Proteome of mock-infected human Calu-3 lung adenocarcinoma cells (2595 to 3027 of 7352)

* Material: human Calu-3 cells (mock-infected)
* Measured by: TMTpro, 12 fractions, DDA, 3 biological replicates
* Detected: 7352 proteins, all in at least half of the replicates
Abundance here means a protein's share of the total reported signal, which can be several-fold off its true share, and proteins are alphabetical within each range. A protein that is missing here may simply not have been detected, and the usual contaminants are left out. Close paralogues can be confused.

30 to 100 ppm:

| gene name | accession | name |
| --- | --- | --- |
| AATF | Q9NY61 | Protein AATF |
| ABI1 | Q8IZP0 | Abl interactor 1 |
| ACP2 | P11117 | Lysosomal acid phosphatase |
| ACSF3 | Q4G176 | Malonate--CoA ligase ACSF3, mitochondrial |
| ACSS2 | Q9NR19 | Acetyl-coenzyme A synthetase, cytoplasmic |
| ACTN2 | P35609 | Alpha-actinin-2 |
| ACY1 | Q03154 | Aminoacylase-1 |
| AGFG1 | P52594 | Arf-GAP domain and FG repeat-containing protein 1 |
| AGMAT | Q9BSE5 | Guanidino acid hydrolase, mitochondrial |
| AIP | O00170 | AH receptor-interacting protein |
| AKAP1 | Q92667 | A-kinase anchor protein 1, mitochondrial |
| AKAP12 | Q02952 | A-kinase anchor protein 12 |
| AKAP13 | Q12802 | A-kinase anchor protein 13 |
| AKAP8L | Q9ULX6 | A-kinase anchor protein 8-like |
| AKTIP | Q9H8T0 | AKT-interacting protein |
| ALDOC | P09972 | Fructose-bisphosphate aldolase C |
| ANAPC1 | Q9H1A4 | Anaphase-promoting complex subunit 1 |
| ANKRD22 | Q5VYY1 | Ankyrin repeat domain-containing protein 22 |
| AP2S1 | P53680 | AP-2 complex subunit sigma |
| AP3S1 | Q92572 | AP-3 complex subunit sigma-1 |
| APIP | Q96GX9 | Methylthioribulose-1-phosphate dehydratase |
| ARID2 | Q68CP9 | AT-rich interactive domain-containing protein 2 |
| ARL3 | P36405 | ADP-ribosylation factor-like protein 3 |
| ARMT1 | Q9H993 | Damage-control phosphatase ARMT1 |
| ARRB1 | P49407 | Beta-arrestin-1 |
| ARSA | P15289 | Arylsulfatase A |
| ARSL | P51690 | Arylsulfatase L |
| ASPSCR1 | Q9BZE9 | Tether containing UBX domain for GLUT4 |
| ATAD1 | Q8NBU5 | Outer mitochondrial transmembrane helix translocase |
| ATP11B | Q9Y2G3 | Phospholipid-transporting ATPase IF |
| ATP6V1F | Q16864 | V-type proton ATPase subunit F |
| ATP9A | O75110 | Probable phospholipid-transporting ATPase IIA |
| ATPAF1 | Q5TC12 | ATP synthase mitochondrial F1 complex assembly factor 1 |
| BANF1 | O75531 | Barrier-to-autointegration factor |
| BAZ1A | Q9NRL2 | Bromodomain adjacent to zinc finger domain protein 1A |
| BCAM | P50895 | Basal cell adhesion molecule |
| BCAR1 | P56945 | Breast cancer anti-estrogen resistance protein 1 |
| BCCIP | Q9P287 | BRCA2 and CDKN1A-interacting protein |
| BCKDHB | P21953 | 2-oxoisovalerate dehydrogenase subunit beta, mitochondrial |
| BCKDK | O14874 | Branched-chain alpha-ketoacid dehydrogenase kinase |
| BCL2L1 | Q07817 | Bcl-2-like protein 1 |
| BIRC6 | Q9NR09 | Dual E2 ubiquitin-conjugating enzyme/E3 ubiquitin-protein ligase BIRC6 |
| BLVRA | P53004 | Biliverdin reductase A |
| BOD1L1 | Q8NFC6 | Biorientation of chromosomes in cell division protein 1-like 1 |
| BOLA3 | Q53S33 | BolA-like protein 3 |
| BPHL | Q86WA6 | Serine hydrolase BPHL |
| BRAT1 | Q6PJG6 | Integrator complex assembly factor BRAT1 |
| BRD2 | P25440 | Bromodomain-containing protein 2 |
| BRD7 | Q9NPI1 | Bromodomain-containing protein 7 |
| CADM1 | Q9BY67 | Cell adhesion molecule 1 |
| CAV1 | Q03135 | Caveolin-1 |
| CC2D1A | Q6P1N0 | Coiled-coil and C2 domain-containing protein 1A |
| CCDC134 | Q9H6E4 | Coiled-coil domain-containing protein 134 |
| CCDC137 | Q6PK04 | Coiled-coil domain-containing protein 137 |
| CCDC50 | Q8IVM0 | Coiled-coil domain-containing protein 50 |
| CCDC51 | Q96ER9 | Mitochondrial potassium channel |
| CCDC93 | Q567U6 | Coiled-coil domain-containing protein 93 |
| CCNB1 | P14635 | G2/mitotic-specific cyclin-B1 |
| CCNT1 | O60563 | Cyclin-T1 |
| CDC40 | O60508 | Pre-mRNA-processing factor 17 |
| CDC42BPB | Q9Y5S2 | Serine/threonine-protein kinase MRCK beta |
| CDH3 | P22223 | Cadherin-3 |
| CFAP20 | Q9Y6A4 | Cilia- and flagella-associated protein 20 |
| CHAMP1 | Q96JM3 | Chromosome alignment-maintaining phosphoprotein 1 |
| CHD2 | O14647 | Chromodomain-helicase-DNA-binding protein 2 |
| CHID1 | Q9BWS9 | Chitinase domain-containing protein 1 |
| CHMP5 | Q9NZZ3 | Charged multivesicular body protein 5 |
| CIRBP | Q14011 | Cold-inducible RNA-binding protein |
| CLCN7 | P51798 | H(+)/Cl(-) exchange transporter 7 |
| CLNS1A | P54105 | Methylosome subunit pICln |
| CNNM4 | Q6P4Q7 | Metal transporter CNNM4 |
| COASY | Q13057 | Bifunctional coenzyme A synthase |
| COPS3 | Q9UNS2 | COP9 signalosome complex subunit 3 |
| COX7A2 | P14406 | Cytochrome c oxidase subunit 7A2, mitochondrial |
| CRABP1 | P29762 | Cellular retinoic acid-binding protein 1 |
| CRAT | P43155 | Carnitine O-acetyltransferase |
| CRTAP | O75718 | Cartilage-associated protein |
| CRYBG2 | Q8N1P7 | Beta/gamma crystallin domain-containing protein 2 |
| CTBP1 | Q13363 | C-terminal-binding protein 1 |
| CUL4A | Q13619 | Cullin-4A |
| CWC25 | Q9NXE8 | Pre-mRNA-splicing factor CWC25 homolog |
| CWF19L1 | Q69YN2 | CWF19-like protein 1 |
| DAB2 | P98082 | Disabled homolog 2 |
| DAPK1 | P53355 | Death-associated protein kinase 1 |
| DCAF13 | Q9NV06 | DDB1- and CUL4-associated factor 13 |
| DCPS | Q96C86 | m7GpppX diphosphatase |
| DGLUCY | Q7Z3D6 | D-glutamate cyclase, mitochondrial |
| DHODH | Q02127 | Dihydroorotate dehydrogenase (quinone), mitochondrial |
| DHRS4 | Q9BTZ2 | Dehydrogenase/reductase SDR family member 4 |
| DHRS7B | Q6IAN0 | Dehydrogenase/reductase SDR family member 7B |
| DIPK2A | Q8NDZ4 | Divergent protein kinase domain 2A |
| DNAAF5 | Q86Y56 | Dynein axonemal assembly factor 5 |
| DNAJC2 | Q99543 | DnaJ homolog subfamily C member 2 |
| DPAGT1 | Q9H3H5 | UDP-N-acetylglucosamine--dolichyl-phosphate N-acetylglucosaminephosphotransferase |
| DPP7 | Q9UHL4 | Dipeptidyl peptidase 2 |
| DRG2 | P55039 | Developmentally-regulated GTP-binding protein 2 |
| DUS2 | Q9NX74 | tRNA-dihydrouridine(20) synthase [NAD(P)+]-like |
| DUSP3 | P51452 | Dual specificity protein phosphatase 3 |
| EEF1A1 | P68104 | Elongation factor 1-alpha 1 |
| EEPD1 | Q7L9B9 | Endonuclease/exonuclease/phosphatase family domain-containing protein 1 |
| EFR3A | Q14156 | Protein EFR3 homolog A |
| EIF1 | P41567 | Eukaryotic translation initiation factor 1 |
| EIF2B2 | P49770 | Translation initiation factor eIF2B subunit beta |
| EIF2B4 | Q9UI10 | Translation initiation factor eIF2B subunit delta |
| EIF4G3 | O43432 | Eukaryotic translation initiation factor 4 gamma 3 |
| ELOA | Q14241 | Elongin-A |
| EMC2 | Q15006 | ER membrane protein complex subunit 2 |
| EMC4 | Q5J8M3 | ER membrane protein complex subunit 4 |
| ENDOD1 | O94919 | Endonuclease domain-containing 1 protein |
| ENPEP | Q07075 | Glutamyl aminopeptidase |
| EP400 | Q96L91 | E1A-binding protein p400 |
| EPN1 | Q9Y6I3 | Epsin-1 |
| ERAL1 | O75616 | GTPase Era, mitochondrial |
| ERC1 | Q8IUD2 | ELKS/Rab6-interacting/CAST family member 1 |
| ERCC2 | P18074 | General transcription and DNA repair factor IIH helicase subunit XPD |
| ESRP2 | Q9H6T0 | Epithelial splicing regulatory protein 2 |
| ETFDH | Q16134 | Electron transfer flavoprotein-ubiquinone oxidoreductase, mitochondrial |
| EXD2 | Q9NVH0 | Exonuclease 3'-5' domain-containing protein 2 |
| EXOC4 | Q96A65 | Exocyst complex component 4 |
| EXOC5 | O00471 | Exocyst complex component 5 |
| EXOC7 | Q9UPT5 | Exocyst complex component 7 |
| EXOSC3 | Q9NQT5 | Exosome complex component RRP40 |
| EXOSC6 | Q5RKV6 | Exosome complex component MTR3 |
| F3 | P13726 | Tissue factor |
| FABP5 | Q01469 | Fatty acid-binding protein 5 |
| FAM107B | Q9H098 | Protein FAM107B |
| FAM98B | Q52LJ0 | Protein FAM98B |
| FARP1 | Q9Y4F1 | FERM, ARHGEF and pleckstrin domain-containing protein 1 |
| FASTKD5 | Q7L8L6 | FAST kinase domain-containing protein 5, mitochondrial |
| FKBP11 | Q9NYL4 | Peptidyl-prolyl cis-trans isomerase FKBP11 |
| FLAD1 | Q8NFF5 | FAD synthase |
| FNDC3A | Q9Y2H6 | Fibronectin type-III domain-containing protein 3A |
| GALK1 | P51570 | Galactokinase |
| GALNT14 | Q96FL9 | Polypeptide N-acetylgalactosaminyltransferase 14 |
| GATB | O75879 | Glutamyl-tRNA(Gln) amidotransferase subunit B, mitochondrial |
| GCLC | P48506 | Glutamate--cysteine ligase catalytic subunit |
| GDAP1 | Q8TB36 | Ganglioside-induced differentiation-associated protein 1 |
| GDI1 | P31150 | Rab GDP dissociation inhibitor alpha |
| GGCT | O75223 | Gamma-glutamylcyclotransferase |
| GIGYF2 | Q6Y7W6 | GRB10-interacting GYF protein 2 |
| GMFB | P60983 | Glia maturation factor beta |
| GMPPB | Q9Y5P6 | Mannose-1-phosphate guanylyltransferase catalytic subunit beta |
| GNL3L | Q9NVN8 | Guanine nucleotide-binding protein-like 3-like protein |
| GOPC | Q9HD26 | Golgi-associated PDZ and coiled-coil motif-containing protein |
| GPAT4 | Q86UL3 | Glycerol-3-phosphate acyltransferase 4 |
| GPATCH4 | Q5T3I0 | G patch domain-containing protein 4 |
| GTF2B | Q00403 | Transcription initiation factor IIB |
| GTF2E1 | P29083 | General transcription factor IIE subunit 1 |
| GTPBP1 | O00178 | GTP-binding protein 1 |
| GTPBP6 | O43824 | Putative GTP-binding protein 6 |
| GYG1 | P46976 | Glycogenin-1 |
| H1-4 | P10412 | Histone H1.4 |
| H2AC21 | Q8IUE6 | Histone H2A type 2-B |
| H6PD | O95479 | GDH/6PGL endoplasmic bifunctional protein |
| HGD | Q93099 | Homogentisate 1,2-dioxygenase |
| HINT2 | Q9BX68 | Adenosine 5'-monophosphoramidase HINT2 |
| HLA-DRB1 | P01911 | HLA class II histocompatibility antigen, DRB1 beta chain |
| HMGN4 | O00479 | High mobility group nucleosome-binding domain-containing protein 4 |
| HNRNPCL1 | O60812 | Heterogeneous nuclear ribonucleoprotein C-like 1 |
| HOOK1 | Q9UJC3 | Protein Hook homolog 1 |
| HPCAL1 | P37235 | Hippocalcin-like protein 1 |
| HSP90B2P | Q58FF3 | Putative endoplasmin-like protein |
| IGBP1 | P78318 | Immunoglobulin-binding protein 1 |
| IGF1R | P08069 | Insulin-like growth factor 1 receptor |
| IL6ST | P40189 | Interleukin-6 receptor subunit beta |
| IMP4 | Q96G21 | U3 small nucleolar ribonucleoprotein protein IMP4 |
| INTS13 | Q9NVM9 | Integrator complex subunit 13 |
| ISOC2 | Q96AB3 | Isochorismatase domain-containing protein 2 |
| JPT1 | Q9UK76 | Jupiter microtubule associated homolog 1 |
| JPT2 | Q9H910 | Jupiter microtubule associated homolog 2 |
| KAT8 | Q9H7Z6 | Histone acetyltransferase KAT8 |
| KIDINS220 | Q9ULH0 | Kinase D-interacting substrate of 220 kDa |
| KIF22 | Q14807 | Kinesin-like protein KIF22 |
| KIF2C | Q99661 | Kinesin-like protein KIF2C |
| KLC1 | Q07866 | Kinesin light chain 1 |
| KLC4 | Q9NSK0 | Kinesin light chain 4 |
| KMT2A | Q03164 | Histone-lysine N-methyltransferase 2A |
| KNTC1 | P50748 | Kinetochore-associated protein 1 |
| KPNA1 | P52294 | Importin subunit alpha-5 |
| KPNA3 | O00505 | Importin subunit alpha-4 |
| KRI1 | Q8N9T8 | Protein KRI1 homolog |
| LAMTOR1 | Q6IAA8 | Ragulator complex protein LAMTOR1 |
| LARP4 | Q71RC2 | La-related protein 4 |
| LLPH | Q9BRT6 | Protein LLP homolog |
| LPP | Q93052 | Lipoma-preferred partner |
| LRRC1 | Q9BTT6 | Leucine-rich repeat-containing protein 1 |
| LRRC40 | Q9H9A6 | Leucine-rich repeat-containing protein 40 |
| LRWD1 | Q9UFC0 | Leucine-rich repeat and WD repeat-containing protein 1 |
| LSM12 | Q3MHD2 | Protein LSM12 |
| LSM14B | Q9BX40 | Protein LSM14 homolog B |
| LSM4 | Q9Y4Z0 | U6 snRNA-associated Sm-like protein LSm4 |
| LUC7L | Q9NQ29 | Putative RNA-binding protein Luc7-like 1 |
| LZIC | Q8WZA0 | Protein LZIC |
| MAN1B1 | Q9UKM7 | Endoplasmic reticulum mannosyl-oligosaccharide 1,2-alpha-mannosidase |
| MAP2K2 | P36507 | Dual specificity mitogen-activated protein kinase kinase 2 |
| MAP2K3 | P46734 | Dual specificity mitogen-activated protein kinase kinase 3 |
| MARS2 | Q96GW9 | Methionine--tRNA ligase, mitochondrial |
| MCMBP | Q9BTE3 | Mini-chromosome maintenance complex-binding protein |
| MECR | Q9BV79 | Enoyl-[acyl-carrier-protein] reductase, mitochondrial |
| MED14 | O60244 | Mediator of RNA polymerase II transcription subunit 14 |
| MGAT1 | P26572 | Alpha-1,3-mannosyl-glycoprotein 2-beta-N-acetylglucosaminyltransferase |
| MGAT2 | Q10469 | Alpha-1,6-mannosyl-glycoprotein 2-beta-N-acetylglucosaminyltransferase |
| MGAT4B | Q9UQ53 | Alpha-1,3-mannosyl-glycoprotein 4-beta-N-acetylglucosaminyltransferase B |
| MICU2 | Q8IYU8 | Calcium uptake protein 2, mitochondrial |
| MLYCD | O95822 | Malonyl-CoA decarboxylase, mitochondrial |
| MOB4 | Q9Y3A3 | MOB-like protein phocein |
| MON2 | Q7Z3U7 | Protein MON2 homolog |
| MORC2 | Q9Y6X9 | ATPase MORC2 |
| MORF4L2 | Q15014 | Mortality factor 4-like protein 2 |
| MPHOSPH8 | Q99549 | M-phase phosphoprotein 8 |
| MRPL2 | Q5T653 | Large ribosomal subunit protein uL2m |
| MRPL20 | Q9BYC9 | Large ribosomal subunit protein bL20m |
| MRPL27 | Q9P0M9 | Large ribosomal subunit protein bL27m |
| MRPL34 | Q9BQ48 | Large ribosomal subunit protein bL34m |
| MRPS10 | P82664 | Small ribosomal subunit protein uS10m |
| MRPS12 | O15235 | Small ribosomal subunit protein uS12m |
| MRPS15 | P82914 | Small ribosomal subunit protein uS15m |
| MRPS18B | Q9Y676 | Small ribosomal subunit protein mS40 |
| MSL1 | Q68DK7 | Male-specific lethal 1 homolog |
| MTHFS | P49914 | 5-formyltetrahydrofolate cyclo-ligase |
| MTIF2 | P46199 | Translation initiation factor IF-2, mitochondrial |
| MVK | Q03426 | Mevalonate kinase |
| NAE1 | Q13564 | NEDD8-activating enzyme E1 regulatory subunit |
| NAGA | P17050 | Alpha-N-acetylgalactosaminidase |
| NAGK | Q9UJ70 | N-acetyl-D-glucosamine kinase |
| NCAPG2 | Q86XI2 | Condensin-2 complex subunit G2 |
| NCAPH | Q15003 | Condensin complex subunit 2 |
| NDC80 | O14777 | Kinetochore protein NDC80 homolog |
| NDUFB3 | O43676 | NADH dehydrogenase [ubiquinone] 1 beta subcomplex subunit 3 |
| NDUFB4 | O95168 | NADH dehydrogenase [ubiquinone] 1 beta subcomplex subunit 4 |
| NDUFB5 | O43674 | NADH dehydrogenase [ubiquinone] 1 beta subcomplex subunit 5, mitochondrial |
| NDUFB7 | P17568 | NADH dehydrogenase [ubiquinone] 1 beta subcomplex subunit 7 |
| NEDD8 | Q15843 | Ubiquitin-like protein NEDD8 |
| NELFCD | Q8IXH7 | Negative elongation factor C/D |
| NEMP1 | O14524 | Nuclear envelope integral membrane protein 1 |
| NIT1 | Q86X76 | Deaminated glutathione amidase |
| NNMT | P40261 | Nicotinamide N-methyltransferase |
| NOP9 | Q86U38 | Nucleolar protein 9 |
| NOSIP | Q9Y314 | Nitric oxide synthase-interacting protein |
| NT5DC3 | Q86UY8 | 5'-nucleotidase domain-containing protein 3 |
| NUBPL | Q8TB37 | Iron-sulfur cluster transfer protein NUBPL |
| NUP42 | O15504 | Nucleoporin NUP42 |
| OCC1 | Q8TAD7 | Overexpressed in colon carcinoma 1 protein |
| OPTN | Q96CV9 | Optineurin |
| ORC2 | Q13416 | Origin recognition complex subunit 2 |
| OSBPL3 | Q9H4L5 | Oxysterol-binding protein-related protein 3 |
| OXSM | Q9NWU1 | 3-oxoacyl-[acyl-carrier-protein] synthase, mitochondrial |
| OXSR1 | O95747 | Serine/threonine-protein kinase OSR1 |
| PAK4 | O96013 | Serine/threonine-protein kinase PAK 4 |
| PALM3 | A6NDB9 | Paralemmin-3 |
| PALS1 | Q8N3R9 | Protein PALS1 |
| PCCA | P05165 | Propionyl-CoA carboxylase alpha chain, mitochondrial |
| PDCD5 | O14737 | Programmed cell death protein 5 |
| PDP1 | Q9P0J1 | [Pyruvate dehydrogenase [acetyl-transferring]]-phosphatase 1, mitochondrial |
| PDPR | Q8NCN5 | Pyruvate dehydrogenase phosphatase regulatory subunit, mitochondrial |
| PDXK | O00764 | Pyridoxal kinase |
| PECR | Q9BY49 | Peroxisomal trans-2-enoyl-CoA reductase |
| PFKFB3 | Q16875 | 6-phosphofructo-2-kinase/fructose-2,6-bisphosphatase 3 |
| PIK3R4 | Q99570 | Phosphoinositide 3-kinase regulatory subunit 4 |
| PIN1 | Q13526 | Peptidyl-prolyl cis-trans isomerase NIMA-interacting 1 |
| PLBD1 | Q6P4A8 | Phospholipase B-like 1 |
| PLXNA1 | Q9UIW2 | Plexin-A1 |
| PM20D2 | Q8IYS1 | Xaa-Arg dipeptidase |
| PNPLA6 | Q8IY17 | Patatin-like phospholipase domain-containing protein 6 |
| POGZ | Q7Z3K3 | Pogo transposable element with ZNF domain |
| POLD2 | P49005 | DNA polymerase delta subunit 2 |
| POLR1C | O15160 | DNA-directed RNA polymerases I and III subunit RPAC1 |
| POLR1G | O15446 | DNA-directed RNA polymerase I subunit RPA34 |
| POLRMT | O00411 | DNA-directed RNA polymerase, mitochondrial |
| PPAT | Q06203 | Amidophosphoribosyltransferase |
| PPCS | Q9HAB8 | Phosphopantothenate--cysteine ligase |
| PPFIBP1 | Q86W92 | Liprin-beta-1 |
| PPIC | P45877 | Peptidyl-prolyl cis-trans isomerase C |
| PPM1B | O75688 | Protein phosphatase 1B |
| PPP1R13L | Q8WUF5 | RelA-associated inhibitor |
| PPP1R7 | Q15435 | Protein phosphatase 1 regulatory subunit 7 |
| PPP1R9B | Q96SB3 | Neurabin-2 |
| PPP2R2A | P63151 | Serine/threonine-protein phosphatase 2A 55 kDa regulatory subunit B alpha isoform |
| PPP4C | P60510 | Serine/threonine-protein phosphatase 4 catalytic subunit |
| PPP4R2 | Q9NY27 | Serine/threonine-protein phosphatase 4 regulatory subunit 2 |
| PPP4R3A | Q6IN85 | Serine/threonine-protein phosphatase 4 regulatory subunit 3A |
| PRIM1 | P49642 | DNA primase small subunit |
| PRKAA1 | Q13131 | 5'-AMP-activated protein kinase catalytic subunit alpha-1 |
| PRKCA | P17252 | Protein kinase C alpha type |
| PRKCD | Q05655 | Protein kinase C delta type |
| PRKCI | P41743 | Protein kinase C iota type |
| PRPS1 | P60891 | Ribose-phosphate pyrophosphokinase 1 |
| PRSS8 | Q16651 | Prostasin |
| PSME4 | Q14997 | Proteasome activator complex subunit 4 |
| PTGR1 | Q14914 | Prostaglandin reductase 1 |
| PTK2 | Q05397 | Focal adhesion kinase 1 |
| PTPN23 | Q9H3S7 | Tyrosine-protein phosphatase non-receptor type 23 |
| PTPRK | Q15262 | Receptor-type tyrosine-protein phosphatase kappa |
| PUS7 | Q96PZ0 | Pseudouridylate synthase 7 homolog |
| PWP1 | Q13610 | Periodic tryptophan protein 1 homolog |
| PYM1 | Q9BRP8 | Partner of Y14 and mago |
| RAB11A | P62491 | Ras-related protein Rab-11A |
| RAB27B | O00194 | Ras-related protein Rab-27B |
| RAB29 | O14966 | Ras-related protein Rab-7L1 |
| RAB32 | Q13637 | Ras-related protein Rab-32 |
| RAB43 | Q86YS6 | Ras-related protein Rab-43 |
| RAB5B | P61020 | Ras-related protein Rab-5B |
| RABL3 | Q5HYI8 | Rab-like protein 3 |
| RAMAC | Q9BTL3 | RNA guanine-N7 methyltransferase activating subunit |
| RBM26 | Q5T8P6 | RNA-binding protein 26 |
| RBM33 | Q96EV2 | RNA-binding protein 33 |
| RBM45 | Q8IUH3 | RNA-binding protein 45 |
| RBM6 | P78332 | RNA-binding protein 6 |
| RDH13 | Q8NBN7 | Retinol dehydrogenase 13 |
| REEP4 | Q9H6H4 | Receptor expression-enhancing protein 4 |
| RER1 | O15258 | Protein RER1 |
| RETREG3 | Q86VR2 | Reticulophagy regulator 3 |
| RHOB | P62745 | Rho-related GTP-binding protein RhoB |
| RIOX1 | Q9H6W3 | Ribosomal oxygenase 1 |
| RNASET2 | O00584 | Ribonuclease T2 |
| RNF114 | Q9Y508 | E3 ubiquitin-protein ligase RNF114 |
| RNF13 | O43567 | E3 ubiquitin-protein ligase RNF13 |
| ROCK2 | O75116 | Rho-associated protein kinase 2 |
| ROMO1 | P60602 | Reactive oxygen species modulator 1 |
| RPL36A | P83881 | Large ribosomal subunit protein eL42 |
| RSL24D1 | Q9UHA3 | Probable ribosome biogenesis protein RLP24 |
| RSU1 | Q15404 | Ras suppressor protein 1 |
| RTKN | Q9BST9 | Rhotekin |
| S100A16 | Q96FQ6 | Protein S100-A16 |
| SC5D | O75845 | Lathosterol oxidase |
| SCD | O00767 | Stearoyl-CoA desaturase |
| SCO1 | O75880 | Protein SCO1 homolog, mitochondrial |
| SDHC | Q99643 | Succinate dehydrogenase cytochrome b560 subunit, mitochondrial |
| SEC61B | P60468 | Protein transport protein Sec61 subunit beta |
| SELENOF | O60613 | Selenoprotein F |
| SEPHS1 | P49903 | Selenide, water dikinase 1 |
| SEPTIN10 | Q9P0V9 | Septin-10 |
| SERPINB6 | P35237 | Serpin B6 |
| SETD3 | Q86TU7 | Actin-histidine N-methyltransferase |
| SFSWAP | Q12872 | Splicing factor, suppressor of white-apricot homolog |
| SH3GL1 | Q99961 | Endophilin-A2 |
| SH3GLB2 | Q9NR46 | Endophilin-B2 |
| SLC19A3 | Q9BZV2 | Thiamine transporter 2 |
| SLC25A15 | Q9Y619 | Mitochondrial ornithine transporter 1 |
| SLC26A2 | P50443 | Sulfate transporter |
| SLC27A2 | O14975 | Long-chain fatty acid transport protein 2 |
| SLC29A1 | Q99808 | Equilibrative nucleoside transporter 1 |
| SLFN5 | Q08AF3 | Schlafen family member 5 |
| SLMAP | Q14BN4 | Sarcolemmal membrane-associated protein |
| SMARCA1 | P28370 | SWI/SNF-related matrix-associated actin-dependent regulator of chromatin subfamily A member 1 |
| SMARCAD1 | Q9H4L7 | SWI/SNF-related matrix-associated actin-dependent regulator of chromatin subfamily A containing DEAD/H box 1 |
| SMARCD1 | Q96GM5 | SWI/SNF-related matrix-associated actin-dependent regulator of chromatin subfamily D member 1 |
| SMIM12 | Q96EX1 | Small integral membrane protein 12 |
| SMPDL3B | Q92485 | Acid sphingomyelinase-like phosphodiesterase 3b |
| SNF8 | Q96H20 | Vacuolar-sorting protein SNF8 |
| SNRPF | P62306 | Small nuclear ribonucleoprotein F |
| SNX1 | Q13596 | Sorting nexin-1 |
| SNX12 | Q9UMY4 | Sorting nexin-12 |
| SPTY2D1 | Q68D10 | Protein SPT2 homolog |
| SRC | P12931 | Proto-oncogene tyrosine-protein kinase Src |
| SRM | P19623 | Spermidine synthase |
| SRPK1 | Q96SB4 | SRSF protein kinase 1 |
| SRSF2 | Q01130 | Serine/arginine-rich splicing factor 2 |
| SSU72 | Q9NP77 | RNA polymerase II subunit A C-terminal domain phosphatase SSU72 |
| STAG1 | Q8WVM7 | Cohesin subunit SA-1 |
| STK24 | Q9Y6E0 | Serine/threonine-protein kinase 24 |
| STUB1 | Q9UNE7 | E3 ubiquitin-protein ligase CHIP |
| STX18 | Q9P2W9 | Syntaxin-18 |
| STX3 | Q13277 | Syntaxin-3 |
| SUGP1 | Q8IWZ8 | SURP and G-patch domain-containing protein 1 |
| SURF1 | Q15526 | Surfeit locus protein 1 |
| SWAP70 | Q9UH65 | Switch-associated protein 70 |
| SYNE1 | Q8NF91 | Nesprin-1 |
| SYVN1 | Q86TM6 | E3 ubiquitin-protein ligase synoviolin |
| TAPBP | O15533 | Tapasin |
| TARS2 | Q9BW92 | Threonine--tRNA ligase, mitochondrial |
| TBC1D15 | Q8TC07 | TBC1 domain family member 15 |
| TBCB | Q99426 | Tubulin-folding cofactor B |
| TBCD | Q9BTW9 | Tubulin-specific chaperone D |
| TBCE | Q15813 | Tubulin-specific chaperone E |
| TCF20 | Q9UGU0 | Transcription factor 20 |
| TFB1M | Q8WVM0 | Dimethyladenosine transferase 1, mitochondrial |
| THOC7 | Q6I9Y2 | THO complex subunit 7 |
| TIA1 | P31483 | Cytotoxic granule associated RNA binding protein TIA1 |
| TIAL1 | Q01085 | Nucleolysin TIAR |
| TIMM13 | Q9Y5L4 | Mitochondrial import inner membrane translocase subunit Tim13 |
| TIPRL | O75663 | TIP41-like protein |
| TLN2 | Q9Y4G6 | Talin-2 |
| TMA7 | Q9Y2S6 | Translation machinery-associated protein 7 |
| TMEM120A | Q9BXJ8 | Transmembrane protein 120A |
| TMEM14C | Q9P0S9 | Transmembrane protein 14C |
| TMEM165 | Q9HC07 | Putative divalent cation/proton antiporter TMEM165 |
| TMEM201 | Q5SNT2 | Transmembrane protein 201 |
| TMEM41A | Q96HV5 | Transmembrane protein 41A |
| TMUB1 | Q9BVT8 | Transmembrane and ubiquitin-like domain-containing protein 1 |
| TNS3 | Q68CZ2 | Tensin-3 |
| TOE1 | Q96GM8 | Target of EGR1 protein 1 |
| TOR1A | O14656 | Torsin-1A |
| TRIR | Q9BQ61 | Telomerase RNA component interacting RNase |
| TRMT112 | Q9UI30 | Multifunctional methyltransferase subunit TRM112-like protein |
| TRMT5 | Q32P41 | tRNA (guanine(37)-N(1))-methyltransferase |
| TSPAN13 | O95857 | Tetraspanin-13 |
| TTC1 | Q99614 | Tetratricopeptide repeat protein 1 |
| TUBB2A | Q13885 | Tubulin beta-2A chain |
| TXLNG | Q9NUQ3 | Gamma-taxilin |
| UBA5 | Q9GZZ9 | Ubiquitin-like modifier-activating enzyme 5 |
| UBAP2 | Q5T6F2 | Ubiquitin-associated protein 2 |
| UBE2L3 | P68036 | Ubiquitin-conjugating enzyme E2 L3 |
| UBE2V2 | Q15819 | Ubiquitin-conjugating enzyme E2 variant 2 |
| UBFD1 | O14562 | Ubiquitin domain-containing protein UBFD1 |
| UBL4A | P11441 | Ubiquitin-like protein 4A |
| UFC1 | Q9Y3C8 | Ubiquitin-fold modifier-conjugating enzyme 1 |
| UGT1A1 | P22309 | UDP-glucuronosyltransferase 1A1 |
| UIMC1 | Q96RL1 | BRCA1-A complex subunit RAP80 |
| UQCC2 | Q9BRT2 | Ubiquinol-cytochrome c reductase complex assembly factor 2 |
| USP48 | Q86UV5 | Ubiquitin carboxyl-terminal hydrolase 48 |
| UTP3 | Q9NQZ2 | Something about silencing protein 10 |
| UXS1 | Q8NBZ7 | UDP-glucuronic acid decarboxylase 1 |
| VAC14 | Q08AM6 | Protein VAC14 homolog |
| VAMP8 | Q9BV40 | Vesicle-associated membrane protein 8 |
| VILL | O15195 | Villin-like protein |
| VPS25 | Q9BRG1 | Vacuolar protein-sorting-associated protein 25 |
| VRK2 | Q86Y07 | Serine/threonine-protein kinase VRK2 |
| WAPL | Q7Z5K2 | Wings apart-like protein homolog |
| WASHC5 | Q12768 | WASH complex subunit 5 |
| WDR11 | Q9BZH6 | WD repeat-containing protein 11 |
| WDR26 | Q9H7D7 | WD repeat-containing protein 26 |
| WDR55 | Q9H6Y2 | WD repeat-containing protein 55 |
| WDR70 | Q9NW82 | WD repeat-containing protein 70 |
| WIPF2 | Q8TF74 | WAS/WASL-interacting protein family member 2 |
| YAP1 | P46937 | Transcriptional coactivator YAP1 |
| YES1 | P07947 | Tyrosine-protein kinase Yes |
| YTHDF2 | Q9Y5A9 | YTH domain-containing family protein 2 |
| YY1 | P25490 | Transcriptional repressor protein YY1 |
| ZFPL1 | O95159 | Zinc finger protein-like 1 |
| ZNF598 | Q86UK7 | E3 ubiquitin-protein ligase ZNF598 |
| ZNF609 | O15014 | Zinc finger protein 609 |
| ZPR1 | O75312 | Zinc finger protein ZPR1 |